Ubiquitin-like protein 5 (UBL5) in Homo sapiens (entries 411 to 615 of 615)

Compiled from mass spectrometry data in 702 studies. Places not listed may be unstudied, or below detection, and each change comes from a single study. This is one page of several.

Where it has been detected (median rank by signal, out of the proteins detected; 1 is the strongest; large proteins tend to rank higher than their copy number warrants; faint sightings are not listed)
  TEX cells; #4000 of 6800 (1 study)
  induced hepatocytes; #3800 of 5900 (1 study)
  giant cell tumor of bone cells; #4200 of 7000 (1 study)
  valve interstitial cells; #4300 of 7600 (1 study)
  iPSC-derived astrocytes (Homo sapiens with JC polyomavirus); #4300 of 7600 (1 study)
  HPAC cells; #3900 of 6100 (1 study)
  bronchial epithelial cells; #3800 of 5500 (1 study)
  A549 cells (Homo sapiens with Human adenovirus C serotype 5); #3800 of 5600 (1 study)
  T-REx-293 cells; #4300 of 7100 (2 studies, 2800 to 5800)
  blastocyst; #3900 of 5800 (1 study)
  synovial membrane; #4300 of 7000 (1 study)
  Ewing sarcoma xenograft tumors (Homo sapiens with Mus musculus); #3900 of 5600 (1 study)
  fibroblasts (Homo sapiens with Murine respirovirus); #4400 of 7300 (1 study)
  KYSE-270 cells; #4700 of 8300 (1 study)
  fibroblasts (Homo sapiens with human cytomegalovirus); #4200 of 6600 (1 study)
  HFFF-TERT fibroblasts (Homo sapiens with human cytomegalovirus); #4500 of 7300 (1 study)
  2-cell embryo; #4100 of 6100 (1 study)
  bone marrow mesenchymal stem cells; #4500 of 7100 (1 study)
  iPSC-derived endothelial cells; #4400 of 6700 (1 study)
  NCI-H1568 cells; #4600 of 7200 (1 study)
  A549 cells (Homo sapiens with Simian adenovirus Y25 with Severe acute respiratory syndrome coronavirus 2); #4400 of 6400 (1 study)
  iPSC-derived neuronal cells; #4900 of 7600 (1 study)
  SNU-423 cells; #4600 of 6600 (1 study)
  LM2 cells; #4800 of 7100 (1 study)
  BT-20 cells; #5100 of 8100 (1 study)
  MEL202 R625G-DEG cells; #5000 of 7900 (1 study)
  GP2d cells; #4700 of 6700 (1 study)
  colorectal tumor; #5700 of 10000 (1 study)
  iPSC-derived retinal pigment epithelium; #5000 of 7600 (1 study)
  NALM-6 cells; #5300 of 8100 (1 study)
  prefrontal cortex; #5900 of 8500 (1 study)

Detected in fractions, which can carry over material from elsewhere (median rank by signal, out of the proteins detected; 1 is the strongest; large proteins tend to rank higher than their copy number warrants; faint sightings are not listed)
  HEK293 cells, Sarkosyl-soluble fraction; #480 of 3300 (1 study)
  foreskin fibroblasts, nucleus; #580 of 4500 (1 study)
  HEK293F cells, nucleus; #650 of 5100 (1 study)
  U2OS cells, chromatin; #580 of 3600 (2 studies, 510 to 640)
  HEK293F cells, sucrose cushion pellet; #450 of 2000 (1 study)
  foreskin fibroblasts, cytoplasm; #870 of 5900 (1 study)
  HEK293F cells, cytosol; #680 of 2900 (1 study)
  MDA-MB-231 cells, cytosol; #950 of 4200 (1 study)
  IMR-90 cells, soluble fraction; #1400 of 7100 (1 study)
  IMR-90 cells, insoluble fraction; #1600 of 7300 (1 study)
  HEK293 cells, chromatin; #1200 of 4500 (1 study)
  iPSC-derived cardiac fibroblast matrix, decellularized extracellular matrix; #1500 of 5700 (1 study)
  SW480 cells, culture medium; #1500 of 5100 (1 study)
  engineered vascular tissue, ECM-enriched extract (guanidine); #1900 of 7800 (1 study)
  LS1034 cells, culture medium; #1700 of 5700 (1 study)
  engineered vascular tissue, soluble extract; #2200 of 8100 (1 study)

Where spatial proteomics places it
  nucleus; Flp-In 293 cells, U2OS cells, HEK293 cells, iNeurons

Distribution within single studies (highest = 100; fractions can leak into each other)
  HCC1187 cells 100, LCC2 cells 68, HCC1937 cells 65, BT-549 cells 65, down to SK-BR-3 cells 51
  MDA-MB-468 cells 100, HCC1937 cells 64, HCC1599 cells 64, MDA-MB-453 cells 64, down to SUM185PE cells 53
  UT-7 cells 100, NB4 cells 78, EOL-1 cells 59, MM6 cells 50, down to HEL92.1.7 cells 13
  G-361 cells 100, SK-MEL-3 cells 50, SH-4 cells 47, SK-MEL-1 cells 41, down to RPMI-7951 cells 27
  COR-L24 cells 100, TT cells 82, KYSE-270 cells 48, SU.86.86 cells 20
  PH5CH hepatocytes 100, SNU-387 cells 86, SNU-182 cells 83, HLE cells 70, down to PLC/PRF/5 cells 42
  SK-MEL-147 cells 100, SK-MEL-2 cells 86, NCI-H1975 cells 77, LPS141 cells 75, down to K562 cells 17
  SW1990 cells 100, AsPC-1 cells 73, HPAC cells 62, MIA PaCa-2 cells 32, down to PANC-1 cells 13
  PH5CH-LTm cells 100, PH5CM-LTb1 cells 69, PH5CH cells 52, SNU-387 cells 44, down to PLC/PRF/5 cells 22
  OVSAHO cells 100, NIH:OVCAR-3 cells 48, SK-OV-3 cells 45, CaOV3 cells 36, down to JHOC-5 cells 24
  MOLM-16 cells 100, K562 cells 31, NOMO-1 cells 30
  MDA-MB-231 cells 100, BT-549 cells 62, MCF10A cells 46

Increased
  BRAF inhibitor-resistant vs sensitive A375 cells — human A375 melanoma cells — 5.6× (n=3)
  NS1 G184R vs NS1 G184 virus (dsRNA-binding mutant, F103/M106 background) — human A549 cells — 1.9× (n=6)
  SARS-CoV-2 infection vs mock — primary human brain astrocytes cultured from healthy cortical tissue — 1.4× (n=3)
  HIV-1 and SARS-CoV-2 co-infection vs mock — primary human brain astrocytes cultured from healthy cortical tissue — 1.4× (n=3)
  EBV infection (2 days) vs uninfected — primary B cells isolated from human peripheral blood and cultured — 1.7× (n=3)
  paraquat (100 µM, 24 h) vs untreated — primary human brain microvascular endothelial cells — 2.4× (n=3)
  triple-negative breast tumor vs matched adjacent non-tumor tissue — surgically resected breast tissue from patients with triple-negative breast cancer — 2× (n=9)
  covalent PIN1 inhibitor CL71 vs DMSO — cultured human cells — 1.4× (n=2)
  5 µM FRB44 vs untreated — patient-derived GNS166 glioma stem cells cultured as adherent neural stem cell cultures — 2.6× (n=4)
  5 µM FRB56 vs untreated — patient-derived GNS166 glioma stem cells cultured as adherent neural stem cell cultures — 2.1× (n=4)
  IFNα2a vs untreated, in USP18 knockout — human HAP1 cells — 1.6× (n=3)
  AOX expression in COX6B1 knockout vs COX6B1 knockout — human HEK293 cells — 1.5× (n=3)
  chronic heat stress 39 °C for 1 day vs 37 °C, wild type — human HEK293T cells — 2.1× (n=3)
  chronic heat stress 39 °C for 4 days vs 37 °C, wild type — human HEK293T cells — 1.5× (n=3)
  chronic heat stress 39 °C for 4 days vs 37 °C, Hsp90α knockout — human HEK293T cells — 2.3× (n=3)
  chronic heat stress 39 °C for 4 days vs 37 °C, Hsp90β knockout — human HEK293T cells — 1.7× (n=3)
  MLN4924 vs DMSO in cysteine-free medium — human HEK293T cells — 1.7× (n=4)
  day 7 vs day 0 of differentiation — human imBMEP-A immortalized bone marrow erythroid progenitor cells — 2.2× (n=8)
  day 1 vs day 0 of neuronal differentiation — H9 human embryonic stem cells differentiating into induced neurons by NGN2 induction — 1.9× (n=2)
  day 2 vs day 0 of neuronal differentiation — H9 human embryonic stem cells differentiating into induced neurons by NGN2 induction — 1.7× (n=2)
  day 4 vs day 0 of neuronal differentiation — H9 human embryonic stem cells differentiating into induced neurons by NGN2 induction — 1.4× (n=2)
  day 10 vs day 0 of neuronal differentiation — H9 human embryonic stem cells differentiating into induced neurons by NGN2 induction — 1.4× (n=2)
  day 3 vs day 0 of doxycycline-induced NGN3 differentiation — human NGN3-inducible iPSC-derived neurons (NGN3m line) differentiated in culture — 2.2× (n=3)
  apical-out suspension culture vs Matrigel culture, both in differentiation medium for 6 days — human jejunal enteroids derived from adult stem cells — 1.7× (n=4)
  erdafitinib-resistant vs parental — human JMSU1 bladder cancer cells — 1.8× (n=3)
  TGF-β1 vs untreated — conditioned medium of human LX-2 hepatic stellate cell line — 1.5× (n=4)
  TGF-β1 (10 days) vs untreated — human MCF10A cells — 1.3× (n=2)
  MDA-MB-231 triple-negative breast cancer cells vs non-tumorigenic MCF-10A cells — human MDA-MB-231 breast cancer cells vs human MCF-10A breast epithelial cells — 2.2× (n=9)
  3 nM carfilzomib (16 h) vs DMSO — human OPM2 multiple myeloma cells — 1.4× (n=3)
  PC3 prostate cancer cells vs benign RWPE-1 cells, both in MEM — human PC3 prostate cancer cells vs human RWPE-1 benign prostate epithelial cells — 2.4× (n=3)
  48 h after enzymatic dissociation vs undissociated monolayer — human induced pluripotent stem cell-derived retinal pigment epithelium monolayers — 1.3× (n=3)
  differentiated vs undifferentiated, wild type — human SH-SY5Y neuroblastoma cells — 1.6× (n=3)
  VZV infection (22 h) vs uninfected — human SK-N-BE2 neuroblastoma cells — 1.7× (n=4)
  MPP8 knockout vs non-targeting control — human SK-N-BE2 neuroblastoma cells expressing Cas9 — quantified only in MPP8 knockout (n=3)
  oscillatory shear stress vs static — human umbilical vein endothelial cells (HUVEC) cultured under flow or static conditions — 1.7× (n=4)
  TBXT-inhibiting DARPin D4 vs control DARPin E3_5, both with non-targeting sgRNA — human UM-Chor1 chordoma cells expressing Cas9 — 1.7× (n=3)

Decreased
  PR8 virus with NS1 F103/M106 infection vs mock — human A549 cells — 1.5× (n=6)
  A. baumannii outer membrane vesicles (100 μg/ml, 3 h) vs PBS — human A549 lung epithelial cells — 1.6× (n=5)
  SARS-CoV-2 infection (6 h) vs mock — human A549-ACE2 cells — 1.6× (n=4)
  SARS-CoV-2 infection (24 h) vs mock — human A549-ACE2 cells — 2.1× (n=4)
  tubercidin vs DMSO, SARS-CoV-2 infected — human A549-ACE2 cells — 1.5× (n=4)
  osteogenic induction for 14 days vs growth medium (day 0), mock control cells — human ASC/TERT1 adipose-derived mesenchymal stem cells carrying an empty vector — 2× (n=3)
  osteogenic induction for 14 days vs growth medium (day 0), control shRNA cells — human ASC/TERT1 adipose-derived mesenchymal stem cells carrying a control shRNA vector — 1.6× (n=3)
  prototypic OROV BeAn infection vs mock — brain organoids derived from human induced pluripotent stem cells — quantified only in Mock (n=3)
  novel reassortant OROV infection vs mock — brain organoids derived from human induced pluripotent stem cells — quantified only in Mock (n=3)
  SARS-CoV-2 infection (24 h) vs mock — human Calu-3 cells — 1.5× (n=3)
  cysteine vs untreated — human cultured cells — 3.1× (n=3)
  120 days of differentiation vs undifferentiated stem cells — human neocortex-derived neuroepithelial stem cell cultures — 1.6× (n=2)
  GC7 vs untreated — human DU145 prostate cancer cells — 1.6× (n=3)
  MRPS27 knockout vs wild type — human HEK293 cells — quantified only in wild-type (n=4)
  MRPS31 knockout vs wild type — human HEK293 cells — 3.3× (n=4)
  ferric ammonium citrate vs vehicle — human HEK-293 cells — 1.6× (n=3)
  BI03058451 (1 µM, 24 h) vs DMSO — human HEK293 cells — 3.2× (n=3)
  cycloheximide (100 µg/ml, 24 h) vs DMSO — human HEK293 cells — 2.8× (n=3)
  CC-885 (1 µM, 24 h) vs DMSO — human HEK293 cells — 2.7× (n=3)
  COX6B1 knockout vs wild type — human HEK293 cells — 1.5× (n=3)
  DMAC1 knockout vs wild type — human HEK293T cells — 3× (n=3)
  NDUFA8 knockout vs wild type — human HEK293T cells — 1.7× (n=3)
  NDUFAF4 knockout vs wild type — human HEK293T cells — 1.9× (n=3)
  NDUFB3 knockout vs wild type — human HEK293T cells — 2× (n=3)
  day 11 vs day 7 of culture — human hematopoietic stem cells cultured ex vivo — 3.8× (n=4)
  diclofenac plus interleukin-6 vs interleukin-6 alone — human HepG2 hepatoma cells — 1.8× (n=3)
  diclofenac vs DMSO vehicle — human HepG2 hepatoma cells — 1.8× (n=3)
  vaccinia virus 18 h vs 18 h mock — human HFFF-TERT fibroblasts — 1.5× (n=3)
  MVA infection (8 h) vs mock-infected — human HFFF-TERT telomerase-immortalised foreskin fibroblasts — 1.7× (n=2)
  MVA infection (12 h) vs mock-infected — human HFFF-TERT telomerase-immortalised foreskin fibroblasts — 2.1× (n=2)
  MVA infection (18 h) vs mock-infected — human HFFF-TERT telomerase-immortalised foreskin fibroblasts — 2.8× (n=2)
  MVA infection with cytosine arabinoside (18 h) vs mock-infected — human HFFF-TERT telomerase-immortalised foreskin fibroblasts — 2.2× (n=2)
  PHD2 and GSTP1 double knockout vs control — human HT29 colorectal cancer cells — 1.6× (n=3)
  MERS-CoV infection (24 h) vs mock — human Huh7 hepatoma cells — 2.3× (n=3)
  10 mM FAC with copper vs untreated — human Huh7 hepatoma cells — 1.6× (n=4)
  Torin vs untreated, in quintuple ER-phagy receptor knockout — day-12 induced neurons derived from human H9 embryonic stem cells — 1.6× (n=3)
  9 days of differentiation vs undifferentiated iPSCs — human iPSC-derived NGN2-induced glial-free excitatory neurons (igNeurons) differentiated from iPSCs — 1.8× (n=3)
  day 15 vs day 9 of differentiation — human iPSC-derived NGN2-induced glial-free excitatory neurons (igNeurons) differentiated from iPSCs — 1.8× (n=3)
  day 40 neurons vs undifferentiated iPSCs — human iPSC-derived NGN2-induced glial-free excitatory neurons (igNeurons) differentiated from iPSCs — 5.2× (n=3)
  day 14 of neuronal induction vs undifferentiated iPSCs — human iPSC-derived cells carrying doxycycline-inducible NGN2, cultured feeder-free — 1.5× (n=3)
  day 17 of differentiation vs day 0 — human induced pluripotent stem cells differentiated into keratinocytes in culture — 1.6× (n=5)
  day 7 of neuronal differentiation vs undifferentiated iPSCs — human KOLF2.1J iPSCs differentiated into neurons in culture — 1.5× (n=5)
  day 10 of neuronal differentiation vs undifferentiated iPSCs — human KOLF2.1J iPSCs differentiated into neurons in culture — 3.3× (n=5)
  day 14 of neuronal differentiation vs undifferentiated iPSCs — human KOLF2.1J iPSCs differentiated into neurons in culture — 8.1× (n=5)
  day 21 of neuronal differentiation vs undifferentiated iPSCs — human KOLF2.1J iPSCs differentiated into neurons in culture — 2.6× (n=5)
  day 28 of neuronal differentiation vs undifferentiated iPSCs — human KOLF2.1J iPSCs differentiated into neurons in culture — 2.4× (n=5)
  day 5 vs day 3 of doxycycline-induced NGN3 differentiation — human NGN3-inducible iPSC-derived neurons (NGN3m line) differentiated in culture — 2.2× (n=3)
  HSV-1 (MOI 0.1, 5 days) vs mock infection — human iPSC-derived (KOLF2.1J) neurons differentiated for 21 days — 1.7× (n=3)
  day 7 of differentiation vs day 0 iPSCs — human Ff-I01 iPSCs differentiated into hepatocyte-like cells in 2D culture — 1.4× (n=3)
  day 11 of differentiation vs day 0 iPSCs — human Ff-I01 iPSCs differentiated into hepatocyte-like cells in 2D culture — 1.3× (n=3)
  day 17 of differentiation vs day 0 iPSCs — human Ff-I01 iPSCs differentiated into hepatocyte-like cells in 2D culture — 1.5× (n=2)
  CTL019 CAR-T cells (3 days) vs no CAR-T cells, non-targeting control — human JeKo-1 mantle cell lymphoma cells with CRISPR activation — 1.9× (n=3)
  10-fold excess cysteine vs complete medium (24 h) — human K562 cells — 1.6× (n=4)
  hypoxia (1% O2, 48 h) vs normoxia at day 20 — iPSC-derived kidney organoids at day 20 of differentiation — 1.6× (n=4)
  differentiation day 4 (96 h) vs proliferating myoblasts (day -1) — immortalized human KM155C25 skeletal muscle satellite cells — 1.4× (n=3)
  compound T (48 h) vs DMSO — human LNCaP cells — 13× (n=3)
  A-83-01 vs no inhibitor, both with TGFb — human LX2 hepatic stellate cells — 1.8× (n=3)
  CD44 siRNA knockdown vs control — human MDA-MB-231 breast cancer cells — 1.7× (n=3)
  palbociclib (7 days) vs DMSO, in serum-containing medium — human MDA-MB-231 breast cancer cells — 1.6× (n=2)
  palbociclib (7 days) vs DMSO — serum-free culture medium of human MDA-MB-231 breast cancer cells — 1.5× (n=3)
  Melbourne Medium vs conventional DMEM, both in 2D culture — human MDA-MB-231 breast cancer cells — 2.3× (n=4)
  doxycycline-induced EWSR1-FLI1 knockdown vs untreated — human MHH-ES-1 Ewing sarcoma cells with doxycycline-inducible EWSR1-FLI1 shRNA — 2.2× (n=3)
  E14 (1 µM, 18 h) vs DMSO — human MM.1S multiple myeloma cells — 3.4× (n=4)
  100 nM crenolanib vs DMSO control — human MOLM-14 acute myeloid leukemia cells — 2.1× (n=3)
  crenolanib plus HPI-1 combination vs DMSO control — human MOLM-14 acute myeloid leukemia cells — 1.6× (n=3)
  M1 polarization (LPS + IFN-gamma) vs M2 polarization (IL-4 + IL-13) — in vitro polarized macrophages derived from blood monocytes of healthy donors — 1.9× (n=3)
  DOT1L inhibitor plus EZH2 inhibitor vs DMSO — human OCI-Ly8 diffuse large B cell lymphoma cells — 1.7× (n=4)
  wheldone (1 µM, 24 h) vs DMSO — human OV231 ovarian cancer cells — 1.7× (n=3)
  wheldone (1 µM, 24 h) vs DMSO — human OV81.2 ovarian cancer cells — 1.8× (n=3)
  vvDD-IL15 vaccinia virus infection vs mock — human PANC-1 pancreatic carcinoma cells — 1.3× (n=4)
  PRLX-93936 (500 nM, 10 h) vs DMSO — human PANC-1 pancreatic cancer cells — 1.6× (n=3)
  500 nM brequinar (7 days) vs DMSO — human PaTu-8902 pancreatic cancer cells — 1.5× (n=3)
  5 uM brequinar (7 days) vs DMSO — human PaTu-8902 pancreatic cancer cells — 1.8× (n=3)
  compound T (48 h) vs DMSO — human PC3 cells — 5.5× (n=3)
  diclofenac (6 h) vs untreated — primary human hepatocytes in culture — 1.5× (n=3)
  interleukin-6 plus diclofenac vs interleukin-6 alone (6 h) — primary human hepatocytes in culture — 1.6× (n=3)
  doxycycline-induced EWSR1-FLI1 knockdown vs untreated — human RD-ES Ewing sarcoma cells with doxycycline-inducible EWSR1-FLI1 shRNA — 1.9× (n=3)
  day 3 vs day 0 of neuronal induction, 2D culture — human ReNcell neural stem cells differentiated into neurons — 1.5× (n=2)
  day 8 vs day 0 of neuronal induction, 2D culture — human ReNcell neural stem cells differentiated into neurons — 1.6× (n=2)
  KSFM vs MEM culture medium in RWPE-1 cells — human RWPE-1 benign prostate epithelial cells — 2.1× (n=3)
  10 µM TBBPA vs DMSO (8 days) — in vitro differentiated human SGBS adipocytes — 1.8× (n=4)
  retinoic acid then retinoic acid plus TPA in 10% FBS for 6 days vs undifferentiated — human SH-SY5Y neuroblastoma cells — 2.1× (n=3)
  hypoxia vs normoxia, both at pH 6.4 — human SW1222 colorectal cancer cells — 2× (n=3)
  acidic pH 6.4 vs pH 7.4, both in hypoxia — human SW1222 colorectal cancer cells — 1.9× (n=3)
  SW620 vs SW480 cells — human SW620 colorectal adenocarcinoma cells vs human SW480 colorectal adenocarcinoma cells — 1.3× (n=3)
  MVA infection (12 h) vs mock-infected (12 h) — PMA-differentiated human THP-1 macrophages — 3.7× (n=2)
  MVA infection with cytosine arabinoside (12 h) vs mock-infected (12 h) — PMA-differentiated human THP-1 macrophages — 3.8× (n=2)
  heat-inactivated MVA (12 h) vs mock-infected (12 h) — PMA-differentiated human THP-1 macrophages — 1.6× (n=2)
  PMA-differentiated M0 macrophages vs undifferentiated THP-1 monocytes — PMA-differentiated human THP-1 macrophages vs human THP-1 cells — 1.6× (n=3)
  DON vs untreated — human U1 promonocytic cells latently infected with HIV-1 — 1.6× (n=3)
  DON plus prostratin vs untreated — human U1 promonocytic cells latently infected with HIV-1 — 1.8× (n=3)
  temozolomide for 6 days vs untreated — human U251 glioblastoma cells under continuous temozolomide treatment — 3.1× (n=5)
  TNF plus Smac mimetic plus IDN-6556 (3 h) vs untreated — culture supernatant of human U937 cells — 3.7× (n=4)
  TNF plus Smac mimetic plus IDN-6556 (7 h) vs untreated — culture supernatant of human U937 cells — 2.4× (n=4)

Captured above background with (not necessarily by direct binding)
  K57A-Rlig1 pull-down vs bead control, unstressed cells — pull-downs with recombinant K57A-Rlig1 from lysates of human HEK293 Rlig1-knockout cells vs pull-downs with beads alone from lysates of human HEK293 Rlig1-knockout cells — quantified only in K57A-Rlig1 (n=3)
  anti-SSBP1 antibody vs control IgG — antibody-guided proximity-labeling pull-downs from human HEK293T cells — quantified only in SSBP1 antibody (n=3)
  anti-TOMM20 antibody vs control IgG — antibody-guided proximity-labeling pull-downs from human HEK293T cells — 13× (n=3)
  EGFP-RBM10 pull-down vs EGFP alone, both untreated — anti-GFP pull-downs from human HEK293T cells expressing EGFP-RBM10 vs anti-GFP pull-downs from human HEK293T cells expressing EGFP — 2.1× (n=3)
  G3BP1-APEX vs NES-APEX pull-down, both with QUMA-1 and arsenate stress — streptavidin pull-downs of APEX-biotinylated proteins from tetracycline-induced human U2OS cells under sodium arsenate stress — 2.5× (n=4)

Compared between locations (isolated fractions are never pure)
  primary adipocytes vs stromal vascular fraction — Homo sapiens — 2× higher (n=7)
  cultured fibroblasts vs cultured keratinocytes — Homo sapiens — 4.8× higher (n=5)
  nuclear vs cytoplasmic fraction, mock-infected — Homo sapiens foreskin fibroblasts — 2× higher (n=3)
  nuclear fraction vs cytoplasmic fraction — Homo sapiens HEK293F cells — 5.8× higher (n=4)
  KURAMOCHI vs OVSAHO cells — Homo sapiens — 3.8× lower (n=6)
  KURAMOCHI vs NIHOVCAR3 cells — Homo sapiens — 1.8× lower (n=6)
  MCF-7 vs HEK293 cells — Homo sapiens — 2.8× lower (n=3)
  hSYN1::dTomato+ neurons vs SOX2::EGFP+ progenitors at day 40 — Homo sapiens — 1.3× higher (n=3)

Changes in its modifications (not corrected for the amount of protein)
  K17 ubiquitination (GlyGly-Lys) (Q9BZL1): SARS-CoV-2 infection (24 h) vs mock — human A549-ACE2 cells — 2.7× lower (n=4)
  K46 acetylation (Q9BZL1): HDAC3 knockout with catalytically inactive HDAC3 vs wild type — human HAP1 cells — 1.5× lower (n=3)